## Bordetella pertussis Thioredoxin (BP2500) [Q7VVY1]

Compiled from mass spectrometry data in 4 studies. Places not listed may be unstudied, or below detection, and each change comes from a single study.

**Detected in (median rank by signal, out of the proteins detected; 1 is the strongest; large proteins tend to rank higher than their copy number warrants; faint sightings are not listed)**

cultured cells  #650 of 1500 (3 studies, 630 to 780)

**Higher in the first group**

hfq deletion vs wild type, both in iron-depleted medium — Bordetella pertussis Tohama I cultured in Steiner-Scholte medium — quantified only in hfq mutant iron-depleted (n=4)
iron-depleted vs iron-replete medium, hfq mutant — Bordetella pertussis Tohama I cultured in Steiner-Scholte medium — quantified only in hfq mutant iron-depleted (n=4)

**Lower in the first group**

hfq deletion vs wild type, both in iron-replete medium — Bordetella pertussis Tohama I cultured in Steiner-Scholte medium — quantified only in WT iron-replete (n=4)
iron-depleted vs iron-replete medium, wild type — Bordetella pertussis Tohama I cultured in Steiner-Scholte medium — quantified only in WT iron-replete (n=4)